# Mus musculus Alg10b (Dol-P-Glc:Glc(2)Man(9)GlcNAc(2)-PP-Dol alpha-1,2-glucosyltransferase)

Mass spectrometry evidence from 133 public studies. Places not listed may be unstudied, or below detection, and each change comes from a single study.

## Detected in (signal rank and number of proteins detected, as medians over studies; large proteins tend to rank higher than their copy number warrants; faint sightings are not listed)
• forebrain excitatory neurons; no. 1700 of 4700 (1 study)
• cortical neurons; no. 2100 of 6500 (2 studies, 1100 to 3000)
• brain endothelial cells; no. 2000 of 6400 (2 studies, 1400 to 2700)
• cerebellum; no. 2200 of 6900 (3 studies, 1700 to 3700)
• neural retina; no. 2100 of 6200 (2 studies, 1100 to 3100)
• retina; no. 1900 of 4600 (8 studies, middle half 1200 to 2100)
• inhibitory forebrain neurons; no. 1700 of 3800 (1 study)
• MII oocytes; no. 2100 of 5200 (2 studies, 1500 to 2700)
• naive CD4+ T cells; no. 1800 of 3800 (1 study)
• primary neurons; no. 2800 of 9200 (1 study)
• late 1-cell embryo; no. 2100 of 5200 (2 studies, 1300 to 2900)
• late 2-cell embryo; no. 2200 of 5200 (2 studies, 1200 to 3200)
• cortex; no. 2500 of 6700 (1 study)
• hippocampus; no. 2500 of 6700 (6 studies, 2200 to 4600)
• spermatocytes; no. 2600 of 7000 (1 study)
• hippocampal neurons; no. 2700 of 7300 (2 studies, 1900 to 3500)
• pancreatic islets; no. 3100 of 8400 (3 studies, 2300 to 5500)
• muscle stem cells; no. 2900 of 6900 (1 study)
• lymph node fibroblastic reticular cells; no. 1900 of 2800 (1 study)
• glomeruli; no. 3600 of 9700 (1 study)
• hepatocytes; no. 3200 of 7700 (2 studies, 2200 to 4200)
• liver-recruited macrophages; no. 2600 of 4600 (1 study)
• striatum; no. 3400 of 7800 (1 study)
• hypothalamus; no. 3100 of 6600 (2 studies)
• activated CD4+ T cells; no. 2700 of 4600 (2 studies, 2600 to 2700)
• quadriceps muscle; no. 2700 of 4700 (2 studies, 2600 to 2800)
• calvarial osteoblasts; no. 2800 of 4800 (1 study)
• oocytes; no. 2400 of 3700 (3 studies, 1600 to 3600)
• lung; no. 3800 of 8800 (4 studies, 3300 to 4800)
• CD8+ T cells; no. 3400 of 6800 (2 studies, 2600 to 4200)
• liver; no. 3200 of 5900 (22 studies, middle half 2900 to 3600)
• dorsal root ganglion; no. 3900 of 8800 (2 studies, 3800 to 4100)
• MIN6 cells; no. 3800 of 8300 (1 study)
• colon; no. 4100 of 9400 (2 studies, 2700 to 5500)
• embryonic fibroblasts; no. 3600 of 6900 (7 studies, 1400 to 4700)
• thoracic aorta; no. 3900 of 7900 (1 study)
• spermatogonia; no. 3800 of 7300 (1 study)
• cardiomyocytes; no. 3300 of 5500 (1 study)
• microglia; no. 3500 of 6000 (3 studies, 3100 to 4900)
• kidney glomerulus; no. 4300 of 8800 (1 study)
• cultured microglia; no. 3900 of 7000 (1 study)
• testis; no. 4100 of 7800 (2 studies, 4000 to 4200)
• marginal zone B cells; no. 3300 of 4900 (1 study)
• splenic marginal zone B cells; no. 3300 of 4900 (1 study)
• brain; no. 4000 of 7100 (8 studies, middle half 3600 to 4400)
• spleen; no. 4400 of 8500 (4 studies, 3700 to 5700)
• cerebral cortex; no. 4100 of 7200 (3 studies, 2600 to 4900)
• subcutaneous white adipose tissue; no. 3800 of 6100 (3 studies, 3300 to 5100)
• ovary; no. 4100 of 6900 (2 studies, 3900 to 4300)
• Hepa 1-6 cells; no. 4400 of 7800 (1 study)
• activated B cells; no. 4400 of 7800 (2 studies, 4400 to 4500)
• gonadal adipose tissue; no. 4100 of 6400 (1 study)
• round spermatids; no. 4300 of 7000 (1 study)
• large intestine; no. 4400 of 7300 (1 study)
• NIH-3T3 cells; no. 4300 of 6800 (1 study)
• small intestine; no. 4300 of 6900 (1 study)
• pancreatic cancer cells; no. 4400 of 7100 (1 study)
• podocytes; no. 4600 of 7400 (1 study)
• kidney; no. 4500 of 6800 (9 studies, middle half 3900 to 4500)
• subcutaneous adipose tissue; no. 5100 of 8700 (1 study)
• kidney tubules; no. 4500 of 6600 (1 study)
• gonadal white adipocytes; no. 4900 of 7600 (1 study)
• stomach; no. 4900 of 7700 (3 studies, 3600 to 5000)
• B16-F10 cells; no. 4900 of 7400 (1 study)
• visceral adipose tissue; no. 5400 of 8700 (1 study)
• hepatoma cells; no. 5500 of 8600 (1 study)
• spinal cord macrophages; no. 5600 of 8400 (1 study)
• brown adipose tissue; no. 5500 of 7900 (1 study)

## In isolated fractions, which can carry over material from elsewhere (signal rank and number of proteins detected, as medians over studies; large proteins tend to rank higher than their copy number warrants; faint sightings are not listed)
• retina, membranes; no. 470 of 4200 (1 study)
• brain, extracellular vesicles; no. 960 of 3700 (1 study)
• bone marrow, membranes; no. 1900 of 8900 (1 study)

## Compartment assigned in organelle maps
• endoplasmic reticulum and golgi apparatus; E14TG2a cells

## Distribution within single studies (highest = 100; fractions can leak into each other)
• cultured microglia 100, microglia 34, BV-2 cells 8
• fractions of neural stem cells: nucleus 100, whole 80, cytosol 24
• fractions of 4T1 cells: motile vesicles 100, 2800 g pellet 76, blebbisomes 66, large extracellular vesicles 30, down to small extracellular vesicles 2

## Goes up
• splenic follicular B cells from mice, sorted and activated in culture with anti-IgM and IL-4 for 24 h | Myc knockout vs control | 1.8-fold (n=3)
• primary CD4+ T cells from mice transduced with an empty vector | CD3/CD28 activation for 24 h vs non-stimulated, empty vector | 1.6-fold (n=4)
• mouse embryonic fibroblasts and early iPSC colonies during reprogramming with Yamanaka factors | CYLD-deficient vs wild-type, day 3 of reprogramming | 2-fold (n=3)
• mouse embryonic fibroblasts and early iPSC colonies during reprogramming with Yamanaka factors | CYLD-deficient vs wild-type, day 4 of reprogramming | 1.8-fold (n=3)
• CD11b-positive microglia isolated from cerebrum of mice | APP NL-G-F knock-in vs wild type, 12 months old | 1.6-fold (n=3)
• oocytes isolated from mouse ovaries | postnatal day 5 vs day 2 | 2.4-fold (n=6)
• oocytes isolated from mouse ovaries | postnatal day 10 vs day 5 | 1.7-fold (n=6)
• oocytes isolated from mouse ovaries | postnatal day 15 vs day 10 | 1.5-fold (n=6)
• pancreas of mice | cerulein-induced acute pancreatitis vs sham | 2-fold (n=6)
• sorted male germ cells from mouse testis | early pachytene vs zygotene spermatocytes | 1.6-fold (n=3)
• spleen of C57BL/6J mice | 4 weeks vs 1 week of age | 1.6-fold (n=10)

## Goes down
• B cells purified from lymph nodes of adult C57BL/6 mice | anti-CD40 + IL-4 (40 h) vs naive | 3-fold (n=3)
• B cells purified from lymph nodes of adult C57BL/6 mice | anti-IgM (40 h) vs naive | 2.6-fold (n=3)
• B cells purified from lymph nodes of adult C57BL/6 mice | anti-IgM + anti-CD40 (40 h) vs naive | 3.7-fold (n=3)
• B cells purified from lymph nodes of adult C57BL/6 mice | anti-IgM + anti-CD40 + IL-4 (40 h) vs naive | 3.4-fold (n=3)
• B cells purified from lymph nodes of adult C57BL/6 mice | anti-IgM + IL-4 (40 h) vs naive | 3.1-fold (n=3)
• brain of C57BL/6J mice | 4 weeks vs 1 week of age | 2.3-fold (n=9)
• CD8+ T cells from wild-type mice | CD3/CD28 stimulation for 48 h vs not stimulated, Foxk1 knockout | 1.9-fold (n=4)
• decellularized extracellular matrix of colon from mice | DSS colitis day 10 vs healthy | 3.3-fold (n=5)
• liver of male C57BL/6 mice | CCl4 vs olive oil control | 1.4-fold (n=3)
• cytoplasmic fraction of livers from 3-month-old C57BL/6 mice | hepatocyte-specific Atg7 knockout vs control | 1.5-fold
• sorted male germ cells from mouse testis | zygotene vs leptotene spermatocytes | 2.9-fold (n=3)

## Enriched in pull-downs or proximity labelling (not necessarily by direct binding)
• biotinylated proteins captured from hippocampal CA1 pyramidal neurons of mice | PSD95 intrabody-TurboID vs control TurboID, wild-type mice, 6 months | 3.1-fold (n=4)
• streptavidin pull-downs from somatosensory cortex of Tlx3-Cre mice (layer 5 IT neurons) | PSD-targeted TurboID vs no TurboID | 4.4-fold (n=2)
• streptavidin pull-downs from somatosensory cortex of Sim1-Cre mice (layer 5 PT neurons) | PSD-targeted TurboID vs no TurboID | 2.3-fold (n=2)

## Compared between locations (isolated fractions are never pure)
• extracellular vesicles from mouse 4T1 breast cancer cells | MoVes vs small EVs | 60-fold higher (n=3)
• extracellular vesicles from mouse 4T1 breast cancer cells | MoVes vs large EVs | 2.9-fold higher (n=3)
• Mus musculus | brain capillary fraction vs whole brain lysate | 1.8-fold higher (n=4)
• Mus musculus | isolated brain endothelial cells vs full brain tissue | 2.6-fold higher (n=4)
• Mus musculus | dorsal spinal cord vs dorsal root ganglia | 2.3-fold lower (n=6)
• Mus musculus nuclear extract | lung vs liver, ZT7 | 1.6-fold lower (n=3)
• mouse neural stem cells | nucleus vs cytosol | 3.6-fold higher (n=4)